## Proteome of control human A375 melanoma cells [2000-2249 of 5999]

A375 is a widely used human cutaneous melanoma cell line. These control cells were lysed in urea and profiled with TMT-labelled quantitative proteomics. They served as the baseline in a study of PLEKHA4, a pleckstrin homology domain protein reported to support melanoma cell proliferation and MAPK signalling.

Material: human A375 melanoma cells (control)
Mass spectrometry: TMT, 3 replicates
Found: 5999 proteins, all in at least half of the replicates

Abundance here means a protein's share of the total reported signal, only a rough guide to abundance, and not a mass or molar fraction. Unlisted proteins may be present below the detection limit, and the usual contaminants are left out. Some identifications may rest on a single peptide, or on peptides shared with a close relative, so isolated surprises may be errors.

cDNA FLJ58285, highly similar to Homo sapiens pre-B-cell leukemia transcription factor interacting protein 1 (PBXIP1), mRNA (B4DV94)  0.013%
Serine/arginine-rich-splicing factor 3 (SRSF3)  0.013%
Phosphatidylinositol 5-phosphate 4-kinase type-2 gamma (PIP4K2C)  0.013%
ADP-ribose glycohydrolase MACROD1 (MACROD1)  0.013%
Ras-related protein Rab-12 (RAB12)  0.013%
DnaJ homolog subfamily C member 2 (DNAJC2)  0.013%
Golgi integral membrane protein 4 (GOLIM4)  0.013%
Lanosterol 14-alpha demethylase (CYP51A1)  0.013%
Nucleolysin TIAR (TIAL1)  0.013%
Programmed cell death protein 5 (PDCD5)  0.013%
Membrane-bound acylglycerophosphatidylinositol O-acyltransferase MBOAT7 (MBOAT7)  0.013%
Cytochrome c1, heme protein, mitochondrial (Q8TBT6)  0.013%
Ubiquitin domain-containing protein UBFD1 (UBFD1)  0.013%
Structural maintenance of chromosomes 6 (SMC6)  0.013%
REST corepressor 1 (RCOR1)  0.013%
Interferon regulatory factor 2-binding protein 2 (IRF2BP2)  0.013%
Vacuolar protein sorting-associated protein 45 (VPS45)  0.013%
Protein O-glucosyltransferase 3 (POGLUT3)  0.013%
CDGSH iron-sulfur domain-containing protein 2 (CISD2)  0.013%
BTB (POZ) domain containing 14B, isoform CRA_a (BTBD14B)  0.013%
Galectin (LGALS8)  0.013%
Prolyl 3-hydroxylase OGFOD1 (OGFOD1)  0.013%
F-box-like/WD repeat-containing protein TBL1XR1 (TBL1XR1)  0.013%
AP-3 complex subunit mu-1 (AP3M1)  0.013%
Ubiquitin-protein ligase E3C (UBE3C)  0.013%
Mitochondrial import receptor subunit TOM5 homolog (TOMM5)  0.013%
Chromosome 6 open reading frame 11 (C6orf11)  0.013%
WD repeat-containing protein 44 (WDR44)  0.013%
THO complex subunit 4 (ALYREF)  0.013%
BAG family molecular chaperone regulator 2 (BAG2)  0.013%
Patatin-like phospholipase domain-containing protein 6 (PNPLA6)  0.013%
All-trans-retinol 13,14-reductase (RETSAT)  0.013%
Protein LSM12 (LSM12)  0.013%
Antiviral innate immune response effector IFIT1 (IFIT1)  0.013%
Hydroxyacylglutathione hydrolase, mitochondrial (HAGH)  0.013%
cDNA FLJ75880, highly similar to Homo sapiens synaptic vesicle glycoprotein 2A (SV2A), mRNA (A8K6Q3)  0.013%
26S proteasome non-ATPase regulatory subunit 5 (A8K4T6)  0.013%
Calcium-transporting ATPase type 2C member 1 (ATP2C1)  0.013%
Epididymis secretory sperm binding protein (A0A384MDT9)  0.013%
UV excision repair protein RAD23 homolog A (RAD23A)  0.013%
Protein FRG1 (FRG1)  0.013%
Chromosome transmission fidelity protein 18 homolog (CHTF18)  0.013%
Signal recognition particle 14 kDa protein (SRP14)  0.013%
Bromodomain-containing protein 4 (BRD4)  0.013%
Epoxide hydrolase (EPHX1)  0.012%
cDNA FLJ53294 (B4E228)  0.012%
Adhesion G protein-coupled receptor E5 (ADGRE5)  0.012%
Pre-mRNA-splicing factor 38A (PRPF38A)  0.012%
Integrator complex subunit 4 (INTS4)  0.012%
Cytoplasmic 60S subunit biogenesis factor ZNF622 (ZNF622)  0.012%
Methylthioribulose-1-phosphate dehydratase (APIP)  0.012%
Dynactin subunit 3 (DCTN3)  0.012%
Mannose-1-phosphate guanylyltransferase regulatory subunit alpha (GMPPA)  0.012%
Chromosome 9 open reading frame 89, isoform CRA_b (C9orf89)  0.012%
Sorcin (SRI)  0.012%
40S ribosomal protein S26 (RPS26)  0.012%
CCA tRNA nucleotidyltransferase 1, mitochondrial (TRNT1)  0.012%
Serine/threonine-protein phosphatase 4 regulatory subunit 1 (PPP4R1)  0.012%
Cathepsin S (CTSS)  0.012%
Protein NipSnap homolog 1 (NIPSNAP1)  0.012%
Dynamin-binding protein (DNMBP)  0.012%
La-related protein 4 (LARP4)  0.012%
Thioredoxin-related transmembrane protein 4 (TMX4)  0.012%
10 kDa heat shock protein, mitochondrial (A0A384N6A4)  0.012%
Integrator complex subunit 1 (INTS1)  0.012%
Cell division cycle protein 16 homolog (CDC16)  0.012%
Glucosamine-6-phosphate deaminase 1 (GNPDA1)  0.012%
PHD finger protein 23 (PHF23)  0.012%
Glutamine-rich 1 (QRICH1)  0.012%
Putative lipid scramblase CLPTM1 (CLPTM1)  0.012%
COX4 neighbor, isoform CRA_a (COX4NB)  0.012%
Opioid growth factor receptor (OGFR)  0.012%
Negative elongation factor C/D (NELFCD)  0.012%
c-Myc-binding protein (A0A087WV05)  0.012%
Importin subunit alpha (KPNA1)  0.012%
CDK5 regulatory subunit-associated protein 3 (CDK5RAP3)  0.012%
Msx2-interacting protein (SPEN)  0.012%
Calumenin (CALU)  0.012%
RAB5A, member RAS oncogene family, isoform CRA_a (RAB5A)  0.012%
DNA-directed RNA polymerases I and III subunit RPAC1 (POLR1C)  0.012%
Conserved oligomeric Golgi complex subunit 2 (COG2)  0.012%
Retinoic acid-induced protein 1 (RAI1)  0.012%
Large ribosomal subunit protein mL38 (MRPL38)  0.012%
Ataxin-2 (ATXN2)  0.012%
Solute carrier family 25 (Mitochondrial carrier dicarboxylate transporter), member 10, isoform CRA_a (SLC25A10)  0.012%
Adenosylhomocysteinase (AHCYL1)  0.012%
A-kinase anchor protein 9 (AKAP9)  0.012%
Interferon regulatory factor 2-binding protein 1 (IRF2BP1)  0.012%
UNC84A protein (UNC84A)  0.012%
Importin subunit alpha-7 (KPNA6)  0.012%
LanC-like protein 2 (LANCL2)  0.012%
Phosphatidylinositol 3-kinase catalytic subunit type 3 (PIK3C3)  0.012%
Retinol dehydrogenase 11 isoform 1 (RDH11)  0.012%
ADP-ribosylation factor-like protein 3 (ARL3)  0.012%
Transmembrane protein 245 (TMEM245)  0.012%
cDNA FLJ34689 fis, clone MESAN2000815, highly similar to Homo sapiens leucine zipper protein 5 (LUZP5), mRNA (B3KRQ2)  0.012%
Squalene synthase (FDFT1)  0.012%
Neudesin (NENF)  0.012%
methenyltetrahydrofolate cyclohydrolase (MTHFD2)  0.012%
High mobility group AT-hook 1, isoform CRA_b (HMGA1)  0.012%
Replication factor C subunit 2 (RFC2)  0.012%
Antigen peptide transporter 1 (A0A1V0E3X9)  0.012%
Pericentriolar material 1 protein (PCM1)  0.012%
Protein dpy-30 homolog (DPY30)  0.012%
Cullin-2 (CUL2)  0.012%
Endoplasmic reticulum-Golgi intermediate compartment protein 1 (ERGIC1)  0.012%
non-specific serine/threonine protein kinase (B4DPV1)  0.012%
Lethal(2) giant larvae protein homolog 1 (LLGL1)  0.012%
Ribonucloprotein (SNU13)  0.012%
Tubulin-specific chaperone D (TBCD)  0.012%
TIP41-like protein (TIPRL)  0.012%
Brain-specific angiogenesis inhibitor 1-associated protein 2 (B4DMV0)  0.012%
Probable ATP-dependent RNA helicase DDX10 (DDX10)  0.012%
Exosome complex component RRP46 (EXOSC5)  0.012%
Endonuclease domain-containing 1 protein (ENDOD1)  0.012%
LRP chaperone MESD (MESD)  0.012%
Cytochrome c oxidase subunit NDUFA4 (NDUFA4)  0.012%
Serine/arginine-rich splicing factor 2 (Q53FN0)  0.012%
60S ribosomal protein L10 (RPL10)  0.012%
RNA 3'-terminal phosphate cyclase-like protein (RCL1)  0.012%
RNA binding motif (RNP1, RRM) protein 3, isoform CRA_c (RBM3)  0.012%
Telomere length regulation protein TEL2 homolog (TELO2)  0.012%
Low molecular weight phosphotyrosine protein phosphatase (Q59EH3)  0.012%
Thyroid receptor-interacting protein 11 (TRIP11)  0.012%
Ubiquitin carboxyl-terminal hydrolase 47 (USP47)  0.012%
Guanine nucleotide-binding protein-like 3-like protein (GNL3L)  0.012%
Cullin-5 (CUL5)  0.012%
Prefoldin subunit 4 (PFDN4)  0.012%
RAP1B, member of RAS oncogene family, isoform CRA_a (RAP1B)  0.012%
Transcriptional repressor p66-beta (GATAD2B)  0.012%
ATP synthase F(0) complex subunit e, mitochondrial (ATP5ME)  0.012%
Tyrosine--tRNA ligase, mitochondrial (YARS2)  0.012%
Nuclear receptor-binding protein (NRBP1)  0.012%
DNA polymerase delta subunit 2 (POLD2)  0.012%
NAD(+) hydrolase SARM1 (SARM1)  0.012%
Outer mitochondrial transmembrane helix translocase (ATAD1)  0.012%
FOS-like antigen 1 isoform 1 (FOSL1)  0.012%
Mitotic deacetylase-associated SANT domain protein (MIDEAS)  0.012%
N-acetylgalactosaminyltransferase 7 (GALNT7)  0.012%
Small ribosomal subunit protein eS21 (RPS21)  0.012%
HCG23833, isoform CRA_b (hCG_23833)  0.012%
Ras homolog enriched in brain (RHEB)  0.012%
Putative peptidyl-tRNA hydrolase PTRHD1 (PTRHD1)  0.012%
Insulin receptor substrate 2 (IRS2)  0.012%
Small ribosomal subunit protein uS5m (MRPS5)  0.012%
Protein PBDC1 (PBDC1)  0.012%
Epididymis secretory sperm binding protein (RHOA)  0.012%
DNA primase large subunit (PRIM2)  0.012%
Integrin-linked kinase-associated serine/threonine phosphatase 2C (ILKAP)  0.012%
N-myc-interactor (NMI)  0.012%
Dynactin 4 isoform 1 (DCTN4)  0.012%
NADH dehydrogenase [ubiquinone] 1 beta subcomplex subunit 3 (NDUFB3)  0.012%
cDNA, FLJ94450, highly similar to Homo sapiens cyclin-dependent kinase 9 (CDC2-related kinase) (CDK9), mRNA (B2R9L6)  0.012%
cDNA FLJ61618, highly similar to Discoidin, CUB and LCCL domain-containing protein 2 (B7Z7Y3)  0.012%
Coiled-coil domain-containing protein 50 (CCDC50)  0.012%
Cytochrome c oxidase assembly factor 6 homolog (COA6)  0.012%
U6 snRNA-associated Sm-like protein LSm2 (LSM2)  0.012%
Small ribosomal subunit protein mS26 (MRPS26)  0.012%
Protein VAC14 homolog (VAC14)  0.012%
Heterogeneous nuclear ribonucleoprotein C-like 4 (HNRNPCL4)  0.012%
Xaa-Pro dipeptidase (PEPD)  0.012%
E3 ubiquitin-protein ligase Midline-1 (MID1)  0.012%
DNA helicase (ATRX)  0.012%
ATP-binding cassette sub-family F member 3 (ABCF3)  0.012%
SAP30 binding protein, isoform CRA_a (SAP30BP)  0.012%
NADH dehydrogenase [ubiquinone] 1 alpha subcomplex assembly factor 2 (NDUFAF2)  0.012%
Small COPII coat GTPase SAR1A (SAR1A)  0.012%
Multifunctional methyltransferase subunit TRM112-like protein (HSPC152)  0.012%
Jupiter microtubule associated homolog 1 (JPT1)  0.012%
Polyadenylate-binding protein 2 (PABPN1)  0.012%
PHD finger protein 14 (PHF14)  0.012%
Galactokinase (GALK1)  0.012%
palmitoyl-protein hydrolase (LYPLA1)  0.012%
Tether containing UBX domain for GLUT4 (ASPSCR1)  0.012%
Leucine--tRNA ligase, mitochondrial (LARS2)  0.012%
Protein MEMO1 (MEMO1)  0.012%
Dihydroxyacetone phosphate acyltransferase (GNPAT)  0.012%
cDNA, FLJ96114, highly similar to Homo sapiens bromodomain and WD repeat domain containing 2 (BRWD2), mRNA (B2RCJ6)  0.012%
Pleckstrin homology-like domain family B member 1 (PHLDB1)  0.012%
Acireductone dioxygenase (ADI1)  0.012%
Signal peptidase complex subunit 3 (SPCS3)  0.012%
G patch domain-containing protein 8 (GPATCH8)  0.012%
Aldehyde dehydrogenase X, mitochondrial (ALDH1B1)  0.012%
Splicing factor U2AF 35 kDa subunit (U2AF1)  0.012%
Protein phosphatase inhibitor 2 (PPP1R2)  0.011%
Zinc finger CCCH domain-containing protein 15 (B7Z592)  0.011%
V-type proton ATPase subunit a (Q53X12)  0.011%
Collagen triple helix repeat-containing protein 1 (CTHRC1)  0.011%
PPP1R18 (A0A1U9X8D3)  0.011%
Peripheral plasma membrane protein CASK (CASK)  0.011%
Podocalyxin (PODXL)  0.011%
Polyadenylate-binding protein-interacting protein 1 (PAIP1)  0.011%
Ubiquitin-conjugating enzyme E2 G2 (UBE2G2)  0.011%
Epididymis secretory sperm binding protein (PAFAH1B3)  0.011%
Serine/threonine-protein phosphatase PP1-beta catalytic subunit (PPP1CB)  0.011%
Plastin-1 (PLS1)  0.011%
60S ribosomal export protein NMD3 (NMD3)  0.011%
Rab GTPase-binding effector protein 1 (RABEP1)  0.011%
Synaptophysin-like protein 1 (SYPL1)  0.011%
Sterol O-acyltransferase 1 (SOAT1)  0.011%
Elongin-B (ELOB)  0.011%
Vacuolar protein sorting-associated protein 33B (A0A2R8YDQ0)  0.011%
Pleckstrin homology-like domain family A member 1 (PHLDA1)  0.011%
FAS-associated factor 2 (FAF2)  0.011%
Focadhesin (FOCAD)  0.011%
CLIP-associating protein 2 (CLASP2)  0.011%
Serine/threonine-protein phosphatase (Q5U086)  0.011%
Caveolae-associated protein 3 (CAVIN3)  0.011%
Coiled-coil and C2 domain-containing protein 1A (CC2D1A)  0.011%
Deoxyuridine 5'-triphosphate nucleotidohydrolase, mitochondrial (DUT)  0.011%
cDNA FLJ77740, highly similar to Homo sapiens 7-dehydrocholesterol reductase, mRNA (A8K0D2)  0.011%
Phosphatidylinositol transfer protein alpha isoform (PITPNA)  0.011%
Pyrroline-5-carboxylate reductase 1, mitochondrial (PYCR1)  0.011%
Transmembrane 9 superfamily member (TM9SF4)  0.011%
Ataxin-10 (ATXN10)  0.011%
Dihydropyrimidinase-related protein 5 (DPYSL5)  0.011%
Ribosomal RNA-processing protein 4 (EXOSC2)  0.011%
OCIA domain-containing protein 1 (OCIAD1)  0.011%
Cytochrome c oxidase subunit 6B1 (COX6B1)  0.011%
Mannose-P-dolichol utilization defect 1 protein (MPDU1)  0.011%
Zinc finger CCHC domain-containing protein 17 (ZCCHC17)  0.011%
Anaphase-promoting complex subunit 1 (ANAPC1)  0.011%
Telomeric repeat-binding factor 2-interacting protein 1 (TERF2IP)  0.011%
Pre-mRNA-processing factor 17 (CDC40)  0.011%
Enolase-phosphatase E1 (ENOPH1)  0.011%
Serine palmitoyltransferase, long chain base subunit 2, isoform CRA_a (SPTLC2)  0.011%
cDNA FLJ76257, highly similar to Homo sapiens DIP13 beta (DIP13B), mRNA (A8K3E7)  0.011%
NADH-cytochrome b5 reductase 1 (CYB5R1)  0.011%
Exocyst complex component 5 (EXOC5)  0.011%
Partner of Y14 and mago (PYM1)  0.011%
3-mercaptopyruvate sulfurtransferase (MPST)  0.011%
cDNA FLJ34439 fis, clone HLUNG2001146, highly similar to Splicing factor, arginine/serine-rich 12 (B3KRJ9)  0.011%
Conserved oligomeric Golgi complex subunit 3 (COG3)  0.011%
40S ribosomal protein S15a (H3BN98)  0.011%
tRNA (adenine(58)-N(1))-methyltransferase non-catalytic subunit TRM6 (TRMT6)  0.011%
RNA helicase (A0A384N652)  0.011%
Telomerase RNA component interacting RNase (TRIR)  0.011%
Lysine-specific demethylase RSBN1L (RSBN1L)  0.011%
ARHGEF11 (ARHGEF11)  0.011%
AKAP8 protein (AKAP8)  0.011%
Cyclin-G-associated kinase (GAK)  0.011%
SCARB1 protein (SCARB1)  0.011%
Histone H2A type 2-B (H2AC21)  0.011%
ATPase, H+ transporting, lysosomal 31kDa, V1 subunit E isoform 1 (ATP6V1E1)  0.011%
Dynein light chain (DNCL1)  0.011%
Apolipoprotein L2 (APOL2)  0.011%
Fatty acid desaturase 3 (FADS3)  0.011%
DNA repair protein XRCC4 (XRCC4)  0.011%
p21-activated protein kinase-interacting protein 1 (PAK1IP1)  0.011%
Immunity-related GTPase family Q protein (IRGQ)  0.011%